## Pseudomonas putida PP_5538 (ABC transporter, substrate-binding protein)

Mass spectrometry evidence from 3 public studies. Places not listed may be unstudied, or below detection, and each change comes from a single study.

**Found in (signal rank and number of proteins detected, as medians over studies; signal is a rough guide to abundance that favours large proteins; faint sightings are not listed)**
* cultured cells | rank 1200 of 2000 (2 studies, 1000 to 1400)

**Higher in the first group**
* 50 uM PQQ vs DMSO, start-phase culture — Pseudomonas putida KT2440 cells — 2-fold (n=4)
* acetate vs glucose as sole carbon source — rhamnolipid-producing Pseudomonas putida JAG1 (KT2440 derivative) cells grown in M9 mineral medium — 1.5-fold (n=5)